# Felis catus VARS1, Valine--tRNA ligase

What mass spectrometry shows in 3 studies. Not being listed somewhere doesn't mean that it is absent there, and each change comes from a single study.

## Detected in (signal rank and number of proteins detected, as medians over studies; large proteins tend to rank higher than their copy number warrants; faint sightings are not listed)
  renal cortex  #390 of 2600 (1 study)
  renal medulla  #650 of 2400 (1 study)
  oocytes  #1300 of 3200 (1 study)
  connective tissue  #1100 of 1800 (1 study)
  skeletal muscle  #1300 of 2100 (1 study)